== Glycine max 5-methyltetrahydropteroyltriglutamate--homocysteine S-methyltransferase (GLYMA_19G114500) [A0A0R4J5Z8] ==

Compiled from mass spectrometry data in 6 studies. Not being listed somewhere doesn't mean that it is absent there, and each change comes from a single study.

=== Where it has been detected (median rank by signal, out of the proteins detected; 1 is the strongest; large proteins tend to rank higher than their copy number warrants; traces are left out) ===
- root  no. 180 of 5500 (1 study)
- miso (microbial community with Glycine max)  no. 93 of 1200 (1 study)
- leaf  no. 170 of 1800 (3 studies, 23 to 400)
- radicle  no. 400 of 3100 (1 study)
- leaf (Glycine max with Tetranychus urticae)  no. 290 of 840 (1 study)
- tempeh (microbial community with Glycine max)  no. 330 of 1100 (1 study)